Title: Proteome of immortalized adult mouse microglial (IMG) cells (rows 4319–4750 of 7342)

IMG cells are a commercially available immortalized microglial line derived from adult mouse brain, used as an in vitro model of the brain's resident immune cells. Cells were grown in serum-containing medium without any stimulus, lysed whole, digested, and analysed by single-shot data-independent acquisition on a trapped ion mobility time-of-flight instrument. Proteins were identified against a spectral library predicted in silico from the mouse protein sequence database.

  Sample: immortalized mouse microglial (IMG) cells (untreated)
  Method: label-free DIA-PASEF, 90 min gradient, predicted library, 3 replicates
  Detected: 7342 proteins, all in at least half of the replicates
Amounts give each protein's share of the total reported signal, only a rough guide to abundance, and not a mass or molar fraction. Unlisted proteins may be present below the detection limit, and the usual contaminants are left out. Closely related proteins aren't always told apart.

  Qtrt2 (Queuine tRNA-ribosyltransferase accessory subunit 2); 27 ppm
  Dok1 (Docking protein 1); 27 ppm
  Mgrn1 (E3 ubiquitin-protein ligase MGRN1); 27 ppm
  Rassf2 (Ras association domain-containing protein 2); 27 ppm
  Acad12 (Acyl-Coenzyme A dehydrogenase family, member 12); 27 ppm
  Lgals3bp (Galectin-3-binding protein); 27 ppm
  Txnip (Thioredoxin-interacting protein); 27 ppm
  Them6 (Protein THEM6); 27 ppm
  Lonp2 (Lon protease homolog 2, peroxisomal); 27 ppm
  Pigb (GPI alpha-1,2-mannosyltransferase 3); 27 ppm
  Ptprj (Receptor-type tyrosine-protein phosphatase eta); 27 ppm
  Tmem41a (Transmembrane protein 41A); 27 ppm
  Slc30a1 (Proton-coupled zinc antiporter SLC30A1); 27 ppm
  Large1 (Xylosyl- and glucuronyltransferase LARGE1); 27 ppm
  Gatd1 (Glutamine amidotransferase-like class 1 domain-containing protein 1); 27 ppm
  Gdi1 (Rab GDP dissociation inhibitor alpha); 27 ppm
  Slc7a6 (Y+L amino acid transporter 2); 27 ppm
  Trex1 (Three-prime repair exonuclease 1); 27 ppm
  Arid2 (AT-rich interactive domain-containing protein 2); 27 ppm
  Fbh1 (F-box DNA helicase 1); 27 ppm
  Stim1 (Stromal interaction molecule 1); 27 ppm
  Mfsd12 (Major facilitator superfamily domain-containing protein 12); 27 ppm
  Uevld (Ubiquitin-conjugating enzyme E2 variant 3); 27 ppm
  Ints12 (Integrator complex subunit 12); 27 ppm
  Lancl2 (LanC-like protein 2); 27 ppm
  Mrtfa (Myocardin-related transcription factor A); 27 ppm
  Serhl (Serine hydrolase-like protein); 27 ppm
  Naa12 (N-terminal amino-acid N(alpha)-acetyltransferase NatA); 27 ppm
  Dock1 (Dedicator of cytokinesis protein 1); 27 ppm
  Ugt1a6 (UDP-glucuronosyltransferase 1A6); 27 ppm
  Zdhhc5 (Palmitoyltransferase ZDHHC5); 27 ppm
  Mtmr2 (Phosphatidylinositol-3,5-bisphosphate 3-phosphatase MTMR2); 27 ppm
  Dnajb14 (DnaJ homolog subfamily B member 14); 27 ppm
  Ints8 (Integrator complex subunit 8); 27 ppm
  Mrpl57 (Large ribosomal subunit protein mL63); 27 ppm
  Rasa4 (Ras GTPase-activating protein 4); 27 ppm
  Mycbp2 (E3 ubiquitin-protein ligase MYCBP2); 27 ppm
  Mcee (Methylmalonyl-CoA epimerase, mitochondrial); 27 ppm
  Zbtb21 (Zinc finger and BTB domain-containing 21); 27 ppm
  Uqcc1 (Ubiquinol-cytochrome c reductase complex assembly factor 1); 27 ppm
  Lrrc57 (Leucine-rich repeat-containing protein 57); 27 ppm
  Gpatch11 (G patch domain-containing protein 11); 27 ppm
  Antkmt (Adenine nucleotide translocase lysine N-methyltransferase); 27 ppm
  Cuta (Protein CutA); 26 ppm
  Pxk (PX domain-containing protein kinase-like protein); 26 ppm
  Snx30 (Sorting nexin-30); 26 ppm
  Usp36 (Ubiquitin carboxyl-terminal hydrolase 36); 26 ppm
  Arfgef1 (Brefeldin A-inhibited guanine nucleotide-exchange protein 1); 26 ppm
  Gpr108 (Protein GPR108); 26 ppm
  Znf592 (Zinc finger protein 592); 26 ppm
  Ppp1r21 (Protein phosphatase 1 regulatory subunit 21); 26 ppm
  Znf260 (Zinc finger protein 260); 26 ppm
  Med17 (Mediator of RNA polymerase II transcription subunit 17); 26 ppm
  Camlg (Guided entry of tail-anchored proteins factor CAMLG); 26 ppm
  Ccnl1 (Cyclin-L1); 26 ppm
  Polr2i (DNA-directed RNA polymerase II subunit RPB9); 26 ppm
  Ampd3 (AMP deaminase 3); 26 ppm
  Cfap298 (Cilia- and flagella-associated protein 298); 26 ppm
  Gpn3 (GPN-loop GTPase 3); 26 ppm
  Ttf1 (Transcription termination factor 1); 26 ppm
  Kif16b (Kinesin-like protein KIF16B); 26 ppm
  Pdf (Peptide deformylase, mitochondrial); 26 ppm
  Fcsk (L-fucose kinase); 26 ppm
  Dhps (Deoxyhypusine synthase); 26 ppm
  Klf13 (Krueppel-like factor 13); 26 ppm
  Fig4 (Polyphosphoinositide phosphatase); 26 ppm
  Plcb2 (1-phosphatidylinositol 4,5-bisphosphate phosphodiesterase beta-2); 26 ppm
  Hmg20a (High mobility group protein 20A); 26 ppm
  Tmem177 (Transmembrane protein 177); 26 ppm
  Tmem263 (Transmembrane protein 263); 26 ppm
  Fbxo3 (F-box only protein 3); 26 ppm
  Slc33a1 (Acetyl-coenzyme A transporter 1); 26 ppm
  Tradd (Tumor necrosis factor receptor type 1-associated DEATH domain protein); 26 ppm
  Tmem154 (Transmembrane protein 154); 26 ppm
  Mrm3 (rRNA methyltransferase 3, mitochondrial); 26 ppm
  Zfand5 (AN1-type zinc finger protein 5); 26 ppm
  Slc7a6os (Probable RNA polymerase II nuclear localization protein SLC7A6OS); 26 ppm
  Tom1l2 (TOM1-like protein 2); 26 ppm
  Psme4 (Proteasome activator complex subunit 4); 26 ppm
  Aen (Apoptosis-enhancing nuclease); 26 ppm
  Tbc1d24 (TBC1 domain family member 24); 26 ppm
  Rgs10 (Regulator of G-protein signaling 10); 26 ppm
  Parp12 (Protein mono-ADP-ribosyltransferase PARP12); 26 ppm
  Rbfox2 (RNA binding protein fox-1 homolog 2); 26 ppm
  Prdm10 (PR domain zinc finger protein 10); 26 ppm
  Cdk13 (Cyclin-dependent kinase 13); 26 ppm
  Dmap1 (DNA methyltransferase 1-associated protein 1); 26 ppm
  Eogt (EGF domain-specific O-linked N-acetylglucosamine transferase); 26 ppm
  Hfe (Hereditary hemochromatosis protein homolog); 26 ppm
  Vti1b (Vesicle transport through interaction with t-SNAREs homolog 1B); 26 ppm
  Patz1 (POZ (BTB) and AT hook-containing zinc finger 1); 26 ppm
  Prorp (Mitochondrial ribonuclease P catalytic subunit); 26 ppm
  Mtg1 (Mitochondrial ribosome-associated GTPase 1); 26 ppm
  Rab33b (Ras-related protein Rab-33B); 26 ppm
  Tdrkh (Tudor and KH domain-containing protein); 26 ppm
  B3glct (Beta-1,3-glucosyltransferase); 26 ppm
  Tyw5 (tRNA wybutosine-synthesizing protein 5); 26 ppm
  Klhl7 (Kelch-like protein 7); 26 ppm
  Derl2 (Derlin-2); 26 ppm
  Galnt6 (Polypeptide N-acetylgalactosaminyltransferase 6); 26 ppm
  Psen2 (Presenilin-2); 26 ppm
  Neu1 (Sialidase-1); 26 ppm
  Aar2 (Protein AAR2 homolog); 26 ppm
  Trip4 (Activating signal cointegrator 1); 26 ppm
  Znf800 (Zinc finger protein 800); 26 ppm
  Rbck1 (RanBP-type and C3HC4-type zinc finger-containing protein 1); 26 ppm
  Dgcr8 (Microprocessor complex subunit DGCR8); 26 ppm
  Cwc25 (Pre-mRNA-splicing factor CWC25 homolog); 26 ppm
  Lcp2 (Lymphocyte cytosolic protein 2); 26 ppm
  Rpusd2 (Pseudouridylate synthase RPUSD2); 26 ppm
  Mmel1 (Membrane metallo-endopeptidase-like 1); 26 ppm
  Fgd6 (FYVE, RhoGEF and PH domain-containing protein 6); 26 ppm
  Asap1 (Arf-GAP with SH3 domain, ANK repeat and PH domain-containing protein 1); 26 ppm
  Yif1a (Protein YIF1A); 26 ppm
  Zbtb11 (Zinc finger and BTB domain-containing protein 11); 26 ppm
  Nckap5l (Nck-associated protein 5-like); 26 ppm
  Cep104 (Centrosomal protein of 104 kDa); 26 ppm
  Mtfr1l (Mitochondrial fission regulator 1-like); 26 ppm
  Nck1 (SH2/SH3 adapter protein Nck1); 26 ppm
  Kif20b (Kinesin-like protein KIF20B); 26 ppm
  Ppcs (Phosphopantothenate--cysteine ligase); 26 ppm
  Timm8a1 (Mitochondrial import inner membrane translocase subunit Tim8 A); 26 ppm
  Uqcrq (Cytochrome b-c1 complex subunit 8); 26 ppm
  C3ar1 (C3a anaphylatoxin chemotactic receptor); 26 ppm
  Saal1 (Protein SAAL1); 26 ppm
  Hdhd5 (Haloacid dehalogenase-like hydrolase domain-containing 5); 26 ppm
  Maged2 (MAGE family member D2); 26 ppm
  Tbrg1 (Transforming growth factor beta regulator 1); 25 ppm
  Rngtt (mRNA-capping enzyme); 25 ppm
  Plekhf2 (Pleckstrin homology domain-containing family F member 2); 25 ppm
  Phf14 (PHD finger protein 14); 25 ppm
  Mtrr (Methionine synthase reductase); 25 ppm
  Impact (Protein IMPACT); 25 ppm
  Xrcc4 (DNA repair protein XRCC4); 25 ppm
  Septin6 (Septin-6); 25 ppm
  Kif23 (Kinesin-like protein KIF23); 25 ppm
  Men1 (Menin); 25 ppm
  Atad2 (ATPase family AAA domain-containing protein 2); 25 ppm
  Gtf2h1 (General transcription factor IIH subunit 1); 25 ppm
  Alg3 (Dol-P-Man:Man(5)GlcNAc(2)-PP-Dol alpha-1,3-mannosyltransferase); 25 ppm
  Mfn1 (Mitofusin-1); 25 ppm
  Nfkbib (NF-kappa-B inhibitor beta); 25 ppm
  Becn1 (Beclin-1); 25 ppm
  Scarb2 (Lysosome membrane protein 2); 25 ppm
  Golgb1 (Golgi autoantigen, golgin subfamily b, macrogolgin 1); 25 ppm
  Cryl1 (Lambda-crystallin homolog); 25 ppm
  Itch (E3 ubiquitin-protein ligase Itchy); 25 ppm
  Crat (Carnitine O-acetyltransferase); 25 ppm
  Cd180 (CD180 antigen); 25 ppm
  Cdca7l (Cell division cycle-associated 7-like protein); 25 ppm
  Extl2 (Exostosin-like 2); 25 ppm
  Zdhhc21 (Palmitoyltransferase ZDHHC21); 25 ppm
  Gabpb2 (GA-binding protein subunit beta-2); 25 ppm
  Gle1 (mRNA export factor GLE1); 25 ppm
  Cox10 (Protoheme IX farnesyltransferase, mitochondrial); 25 ppm
  Tpcn2 (Two pore channel protein 2); 25 ppm
  Arhgap12 (Rho GTPase-activating protein 12); 25 ppm
  Ubxn6 (UBX domain-containing protein 6); 25 ppm
  Dip2c (Dip2c protein); 25 ppm
  Ap4b1 (AP-4 complex subunit beta-1); 25 ppm
  Sntb2 (Beta-2-syntrophin); 25 ppm
  Rimoc1 (RAB7A-interacting MON1-CCZ1 complex subunit 1); 25 ppm
  Dpp8 (Dipeptidyl peptidase 8); 25 ppm
  Ctdspl2 (CTD small phosphatase-like protein 2); 25 ppm
  Yeats4 (YEATS domain-containing protein 4); 25 ppm
  Terf2 (Telomeric repeat-binding factor 2); 25 ppm
  Tbcel (Tubulin-specific chaperone cofactor E-like protein); 25 ppm
  Ndufa1 (NADH dehydrogenase [ubiquinone] 1 alpha subcomplex subunit 1); 25 ppm
  Rapgef1 (Rap guanine nucleotide exchange factor (GEF) 1); 25 ppm
  Aasdhppt (L-aminoadipate-semialdehyde dehydrogenase-phosphopantetheinyl transferase); 25 ppm
  Taf7 (Transcription initiation factor TFIID subunit 7); 25 ppm
  Trim56 (E3 ubiquitin-protein ligase TRIM56); 25 ppm
  Scly (Selenocysteine lyase); 25 ppm
  Slc35a4 (Probable UDP-sugar transporter protein SLC35A4); 25 ppm
  Tmem135 (Transmembrane protein 135); 25 ppm
  Nfatc2ip (NFATC2-interacting protein); 25 ppm
  Zc3h7b (Zinc finger CCCH type-containing 7B); 25 ppm
  Tbc1d13 (TBC1 domain family member 13); 25 ppm
  Rps6ka5 (Ribosomal protein S6 kinase alpha-5); 25 ppm
  Clk3 (Dual specificity protein kinase CLK3); 25 ppm
  Tut1 (Speckle targeted PIP5K1A-regulated poly(A) polymerase); 25 ppm
  Scaf1 (Splicing factor, arginine/serine-rich 19); 25 ppm
  Trim32 (E3 ubiquitin-protein ligase TRIM32); 25 ppm
  RTRAF (RNA transcription, translation and transport factor protein); 25 ppm
  Tbc1d5 (TBC1 domain family member 5); 25 ppm
  Cant1 (Soluble calcium-activated nucleotidase 1); 25 ppm
  Zfp91 (E3 ubiquitin-protein ligase ZFP91); 25 ppm
  Cdk12 (Cyclin-dependent kinase 12); 25 ppm
  Dap (Death-associated protein 1); 25 ppm
  Yrdc (Threonylcarbamoyl-AMP synthase); 25 ppm
  Mmgt2 (Membrane magnesium transporter 2); 25 ppm
  Ncdn (Neurochondrin); 25 ppm
  Ubl3 (Ubiquitin-like protein 3); 25 ppm
  Odf2 (Outer dense fiber protein 2); 25 ppm
  Rbks (Ribokinase); 25 ppm
  Bicd2 (Protein bicaudal D homolog 2); 25 ppm
  Cox7a2l (Cytochrome c oxidase subunit 7A2-like, mitochondrial); 25 ppm
  Frmd8 (FERM domain-containing protein 8); 25 ppm
  Rabgap1 (Rab GTPase-activating protein 1); 25 ppm
  Rnf128 (E3 ubiquitin-protein ligase RNF128); 25 ppm
  Dennd4b (DENN domain-containing protein 4B); 25 ppm
  Rad51 (DNA repair protein RAD51 homolog 1); 25 ppm
  Chid1 (Chitinase domain-containing protein 1); 25 ppm
  Pex6 (Peroxisomal ATPase PEX6); 25 ppm
  Parp9 (Protein mono-ADP-ribosyltransferase PARP9); 25 ppm
  Emc6 (ER membrane protein complex subunit 6); 24 ppm
  Micu1 (Calcium uptake protein 1, mitochondrial); 24 ppm
  Ankrd46 (Ankyrin repeat domain-containing protein 46); 24 ppm
  Etv6 (Transcription factor ETV6); 24 ppm
  Smap2 (Stromal membrane-associated protein 2); 24 ppm
  B3galt6 (Beta-1,3-galactosyltransferase 6); 24 ppm
  Mtrf1 (Peptide chain release factor 1, mitochondrial); 24 ppm
  Isca2 (Iron-sulfur cluster assembly 2 homolog, mitochondrial); 24 ppm
  Tefm (Transcription elongation factor, mitochondrial); 24 ppm
  Pofut2 (GDP-fucose protein O-fucosyltransferase 2); 24 ppm
  Mta3 (Metastasis-associated protein MTA3); 24 ppm
  Actr5 (Actin-related protein 5); 24 ppm
  Rab11fip5 (Rab11 family-interacting protein 5); 24 ppm
  Tmem192 (Transmembrane protein 192); 24 ppm
  Col12a1 (Collagen alpha-1(XII) chain); 24 ppm
  Orc1 (Origin recognition complex subunit 1); 24 ppm
  Map4k5 (Mitogen-activated protein kinase kinase kinase kinase 5); 24 ppm
  Map3k7 (Mitogen-activated protein kinase kinase kinase 7); 24 ppm
  Dnaaf5 (Dynein axonemal assembly factor 5); 24 ppm
  Nav2 (Neuron navigator 2); 24 ppm
  Ncor1 (Nuclear receptor corepressor 1); 24 ppm
  Pigu (GPI-anchor transamidase component PIGU); 24 ppm
  Hps1 (BLOC-3 complex member HPS1); 24 ppm
  Cblb (E3 ubiquitin-protein ligase CBL-B); 24 ppm
  Ormdl2 (ORM1-like protein 2); 24 ppm
  Bles03 (UPF0696 protein C11orf68 homolog); 24 ppm
  Pald1 (Paladin); 24 ppm
  Bptf (Bromodomain PHD finger transcription factor); 24 ppm
  Grk6 (G protein-coupled receptor kinase 6); 24 ppm
  Tmem87b (Transmembrane protein 87B); 24 ppm
  Ints4 (Integrator complex subunit 4); 24 ppm
  Clasrp (CLK4-associating serine/arginine rich protein); 24 ppm
  Otud6b (Deubiquitinase OTUD6B); 24 ppm
  Mettl8 (tRNA N(3)-cytidine methyltransferase METTL8, mitochondrial); 24 ppm
  Cenpq (Centromere protein Q); 24 ppm
  Wdr45 (WD repeat domain phosphoinositide-interacting protein 4); 24 ppm
  Nhlrc3 (NHL repeat-containing protein 3); 24 ppm
  A430005L14Rik (RIKEN cDNA A430005L14 gene); 24 ppm
  Pfdn4 (Prefoldin subunit 4); 24 ppm
  Tfe3 (Transcription factor E3); 24 ppm
  Itpr3 (Inositol 1,4,5-trisphosphate-gated calcium channel ITPR3); 24 ppm
  Hif1an (Hypoxia-inducible factor 1-alpha inhibitor); 24 ppm
  Rabep2 (Rab GTPase-binding effector protein 2); 24 ppm
  Zswim8 (Zinc finger SWIM domain-containing protein 8); 24 ppm
  Ntmt1 (N-terminal Xaa-Pro-Lys N-methyltransferase 1); 24 ppm
  Rnf13 (E3 ubiquitin-protein ligase RNF13); 24 ppm
  Add3 (Gamma-adducin); 24 ppm
  Kcnj2 (Inward rectifier potassium channel 2); 24 ppm
  Parp4 (Protein mono-ADP-ribosyltransferase PARP4); 24 ppm
  Adap1 (ArfGAP with dual PH domains 1); 24 ppm
  Pgghg (Protein-glucosylgalactosylhydroxylysine glucosidase); 24 ppm
  Mettl17 (Ribosome assembly protein METTL17, mitochondrial); 24 ppm
  Ttbk1 (Tau-tubulin kinase 1); 24 ppm
  Mettl7a1 (Methyltransferase-like 7A1); 24 ppm
  Mtmr6 (Phosphatidylinositol-3,5-bisphosphate 3-phosphatase MTMR6); 24 ppm
  S100a11 (Protein S100-A11); 24 ppm
  Atf7 (Cyclic AMP-dependent transcription factor ATF-7); 24 ppm
  Ralgapb (Ral GTPase-activating protein subunit beta); 24 ppm
  Flnc (Filamin-C); 24 ppm
  Mgat5 (Alpha-1,6-mannosylglycoprotein 6-beta-N-acetylglucosaminyltransferase A); 24 ppm
  Galns (N-acetylgalactosamine-6-sulfatase); 24 ppm
  Ube4a (Ubiquitin conjugation factor E4 A); 24 ppm
  Arap3 (Arf-GAP with Rho-GAP domain, ANK repeat and PH domain-containing protein 3); 24 ppm
  Wars2 (Tryptophan--tRNA ligase, mitochondrial); 24 ppm
  Ada (Adenosine deaminase); 24 ppm
  Rad23a (UV excision repair protein RAD23 homolog A); 24 ppm
  Higd1a (HIG1 domain family member 1A, mitochondrial); 24 ppm
  Sec14l1 (SEC14-like protein 1); 24 ppm
  Mcub (Calcium uniporter regulatory subunit MCUb, mitochondrial); 24 ppm
  Usp3 (Ubiquitin carboxyl-terminal hydrolase 3); 24 ppm
  Snx15 (Sorting nexin-15); 24 ppm
  Heatr5a (HEAT repeat-containing protein 5A); 24 ppm
  Nsd2 (Histone-lysine N-methyltransferase NSD2); 24 ppm
  Micu2 (Calcium uptake protein 2, mitochondrial); 24 ppm
  Tbc1d2 (TBC1 domain family member 2A); 24 ppm
  Hspa2 (Heat shock-related 70 kDa protein 2); 24 ppm
  Wwox (WW domain-containing oxidoreductase); 24 ppm
  Wac (WW domain-containing adapter protein with coiled-coil); 24 ppm
  Arfrp1 (ADP-ribosylation factor-related protein 1); 24 ppm
  Adat2 (tRNA-specific adenosine deaminase 2); 24 ppm
  Aff4 (AF4/FMR2 family member 4); 24 ppm
  Ints6 (Integrator complex subunit 6); 24 ppm
  Dhrs13 (Dehydrogenase/reductase SDR family member 13); 24 ppm
  Tbc1d10b (TBC1 domain family member 10B); 24 ppm
  Unc119b (Protein unc-119 homolog B); 24 ppm
  Ttc5 (Tetratricopeptide repeat protein 5); 24 ppm
  Decr1 (2,4-dienoyl-CoA reductase [(3E)-enoyl-CoA-producing], mitochondrial); 24 ppm
  Bet1 (BET1 homolog); 24 ppm
  Rgp1 (RAB6A-GEF complex partner protein 2); 24 ppm
  Ttc4 (Tetratricopeptide repeat protein 4); 24 ppm
  Ubash3b (Ubiquitin-associated and SH3 domain-containing protein B); 24 ppm
  Aplp2 (Amyloid beta precursor like protein 2); 24 ppm
  Plcl2 (Inactive phospholipase C-like protein 2); 24 ppm
  Zc3h4 (Zinc finger CCCH domain-containing protein 4); 24 ppm
  Timmdc1 (Complex I assembly factor TIMMDC1, mitochondrial); 24 ppm
  Wdr45b (WD repeat domain phosphoinositide-interacting protein 3); 24 ppm
  Gnptab (N-acetylglucosamine-1-phosphotransferase subunits alpha/beta); 24 ppm
  Pecr (Peroxisomal trans-2-enoyl-CoA reductase); 24 ppm
  Afg1l (AFG1-like ATPase); 24 ppm
  Kdm3a (Lysine-specific demethylase 3A); 23 ppm
  Ints5 (Integrator complex subunit 5); 23 ppm
  Bcl10 (B-cell lymphoma/leukemia 10); 23 ppm
  Tomm40l (Mitochondrial import receptor subunit TOM40B); 23 ppm
  Usp46 (Ubiquitin carboxyl-terminal hydrolase 46); 23 ppm
  Arl11 (ADP-ribosylation factor-like protein 11); 23 ppm
  Mocs3 (Adenylyltransferase and sulfurtransferase MOCS3); 23 ppm
  Sdf2 (Stromal cell-derived factor 2); 23 ppm
  Mbd1 (Methyl-CpG-binding domain protein 1); 23 ppm
  Steep1 (STING ER exit protein); 23 ppm
  Dennd1a (DENN domain-containing protein 1A); 23 ppm
  Slc5a6 (Sodium-dependent multivitamin transporter); 23 ppm
  Gosr1 (Golgi SNAP receptor complex member 1); 23 ppm
  Trir (Telomerase RNA component interacting RNase); 23 ppm
  Il7r (Interleukin-7 receptor subunit alpha); 23 ppm
  Mtr (Methionine synthase); 23 ppm
  Tap1 (Antigen peptide transporter 1); 23 ppm
  Smg8 (Nonsense-mediated mRNA decay factor SMG8); 23 ppm
  Kif3b (Kinesin-like protein KIF3B); 23 ppm
  Gripap1 (GRIP1-associated protein 1); 23 ppm
  Dcaf5 (DDB1- and CUL4-associated factor 5); 23 ppm
  Stx3 (Syntaxin-3); 23 ppm
  Speg (Striated muscle-specific serine/threonine-protein kinase); 23 ppm
  Nxt1 (NTF2-related export protein 1); 23 ppm
  Rnf25 (E3 ubiquitin-protein ligase RNF25); 23 ppm
  Cars2 (Probable cysteine--tRNA ligase, mitochondrial); 23 ppm
  Rhbdd1 (Rhomboid-related protein 4); 23 ppm
  Lsm3 (U6 snRNA-associated Sm-like protein LSm3); 23 ppm
  Trappc2l (Trafficking protein particle complex subunit 2-like protein); 23 ppm
  Man1a2 (Mannosyl-oligosaccharide 1,2-alpha-mannosidase IB); 23 ppm
  Mrpl54 (Large ribosomal subunit protein mL54); 23 ppm
  Sidt2 (SID1 transmembrane family member 2); 23 ppm
  Dnmbp (Dynamin-binding protein); 23 ppm
  Selenoo (Protein adenylyltransferase SelO, mitochondrial); 23 ppm
  Tfdp1 (Transcription factor Dp-1); 23 ppm
  Fam32a (Protein FAM32A); 23 ppm
  Ccnk (Cyclin-K); 23 ppm
  Terf2ip (Telomeric repeat-binding factor 2-interacting protein 1); 23 ppm
  Siglec1 (Sialoadhesin); 23 ppm
  Chuk (Inhibitor of nuclear factor kappa-B kinase subunit alpha); 23 ppm
  Xpo6 (Exportin-6); 23 ppm
  Ldlrap1 (Low density lipoprotein receptor adapter protein 1); 23 ppm
  Ddx55 (ATP-dependent RNA helicase DDX55); 23 ppm
  Rhof (Rho-related GTP-binding protein RhoF); 23 ppm
  Uimc1 (BRCA1-A complex subunit RAP80); 23 ppm
  Prag1 (Inactive tyrosine-protein kinase PRAG1); 23 ppm
  Slc6a9 (Sodium- and chloride-dependent glycine transporter 1); 23 ppm
  Eapp (E2F-associated phosphoprotein); 23 ppm
  Golga7 (Golgin subfamily A member 7); 23 ppm
  Gcfc2 (Intron Large complex component GCFC2); 23 ppm
  Hs1bp3 (HCLS1-binding protein 3); 23 ppm
  Dnttip1 (Deoxynucleotidyltransferase terminal-interacting protein 1); 23 ppm
  Hgh1 (Protein HGH1 homolog); 23 ppm
  Polr3f (DNA-directed RNA polymerase III subunit RPC6); 23 ppm
  Cog6 (Conserved oligomeric Golgi complex subunit 6); 23 ppm
  H2-T23 (H-2 class I histocompatibility antigen, D-37 alpha chain); 23 ppm
  Clcn5 (H(+)/Cl(-) exchange transporter 5); 23 ppm
  Naa30 (N-alpha-acetyltransferase 30); 23 ppm
  Mkln1 (Muskelin); 23 ppm
  Reps2 (RalBP1-associated Eps domain-containing protein 2); 23 ppm
  Gemin6 (Gem-associated protein 6); 23 ppm
  Kbtbd2 (Kelch repeat and BTB domain-containing protein 2); 23 ppm
  Gm49416 (Predicted gene, 49416); 23 ppm
  Rere (Arginine-glutamic acid dipeptide repeats protein); 23 ppm
  Ppfia1 (Ppfia1 protein); 23 ppm
  Repin1 (DNA-binding protein REPIN1); 23 ppm
  Tmf1 (TATA element modulatory factor); 23 ppm
  Hspa4l (Heat shock 70 kDa protein 4L); 23 ppm
  Fndc3a (Fibronectin type-III domain-containing protein 3A); 23 ppm
  Pik3c2a (Phosphatidylinositol 4-phosphate 3-kinase C2 domain-containing subunit alpha); 23 ppm
  Fanci (Fanconi anemia group I protein homolog); 23 ppm
  Patl1 (Protein PAT1 homolog 1); 23 ppm
  Fbxl20 (F-box/LRR-repeat protein 20); 23 ppm
  Ints10 (Integrator complex subunit 10); 23 ppm
  Smim12 (Small integral membrane protein 12); 23 ppm
  Coil (Coilin); 23 ppm
  Pip5k1c (Phosphatidylinositol 4-phosphate 5-kinase type-1 gamma); 23 ppm
  Drosha (Ribonuclease 3); 23 ppm
  Polr3d (DNA-directed RNA polymerase III subunit RPC4); 23 ppm
  Nr2c2 (Nuclear receptor subfamily 2 group C member 2); 23 ppm
  Dmac2l (ATP synthase subunit s, mitochondrial); 23 ppm
  Q8VE95 (UPF0598 protein C8orf82 homolog); 23 ppm
  Radx (RPA-related protein RADX); 23 ppm
  Cnot4 (CCR4-NOT transcription complex subunit 4); 23 ppm
  Yipf6 (Protein YIPF6); 23 ppm
  Setd2 (Histone-lysine N-methyltransferase SETD2); 23 ppm
  Znf280c (Zinc finger protein 280C); 23 ppm
  Nfkbia (NF-kappa-B inhibitor alpha); 23 ppm
  Ergic2 (Endoplasmic reticulum-Golgi intermediate compartment protein 2); 23 ppm
  Ifi47 (GTP-binding protein); 23 ppm
  Adar (Double-stranded RNA-specific adenosine deaminase); 23 ppm
  Dnase1l1 (Deoxyribonuclease-1-like 1); 23 ppm
  Cdk14 (Cyclin-dependent kinase 14); 23 ppm
  Bbx (HMG box transcription factor BBX); 23 ppm
  Ears2 (Nondiscriminating glutamyl-tRNA synthetase EARS2, mitochondrial); 23 ppm
  Trappc4 (Trafficking protein particle complex subunit 4); 23 ppm
  Pttg1ip (Pituitary tumor-transforming gene 1 protein-interacting protein); 23 ppm
  Dync2h1 (Cytoplasmic dynein 2 heavy chain 1); 23 ppm
  Uxs1 (UDP-glucuronic acid decarboxylase 1); 23 ppm
  Kif21b (Kinesin-like protein KIF21B); 23 ppm
  Paxip1 (PAX-interacting protein 1); 23 ppm
  Anks1a (Ankyrin repeat and SAM domain-containing protein 1A); 22 ppm
  Nusap1 (Nucleolar and spindle-associated protein 1); 22 ppm
  Dvl2 (Segment polarity protein dishevelled homolog DVL-2); 22 ppm
  Isy1 (Pre-mRNA-splicing factor ISY1 homolog); 22 ppm
  Slc25a51 (Mitochondrial nicotinamide adenine dinucleotide transporter SLC25A51); 22 ppm
  Tyw3 (tRNA wybutosine-synthesizing protein 3 homolog); 22 ppm
  Auh (Methylglutaconyl-CoA hydratase, mitochondrial); 22 ppm
  Nfrkb (Nuclear factor related to kappa-B-binding protein); 22 ppm
  Cers4 (Ceramide synthase 4); 22 ppm
  Rabgef1 (Rab5 GDP/GTP exchange factor); 22 ppm
  Stard3 (StAR-related lipid transfer protein 3); 22 ppm
  Pan3 (PAN2-PAN3 deadenylation complex subunit Pan3); 22 ppm
  Nktr (NK-tumor recognition protein); 22 ppm
  Q5XFZ0 (UPF0711 protein C18orf21 homolog); 22 ppm
  Actr6 (Actin-related protein 6); 22 ppm
  Adcy7 (Adenylate cyclase type 7); 22 ppm
  Pde6d (Retinal rod rhodopsin-sensitive cGMP 3',5'-cyclic phosphodiesterase subunit delta); 22 ppm
  Poc5 (Centrosomal protein POC5); 22 ppm
  Brpf1 (Peregrin); 22 ppm
  Cep68 (Centrosomal protein of 68 kDa); 22 ppm
  Znfx1 (NFX1-type zinc finger-containing protein 1); 22 ppm
  Dtd1 (D-aminoacyl-tRNA deacylase 1); 22 ppm
  Gltp (Glycolipid transfer protein); 22 ppm
  Tsen2 (tRNA-splicing endonuclease subunit Sen2); 22 ppm
  Dyrk1a (Dual specificity tyrosine-phosphorylation-regulated kinase 1A); 22 ppm
  Ypel5 (Protein yippee-like 5); 22 ppm
  Mief1 (Mitochondrial dynamics protein MID51); 22 ppm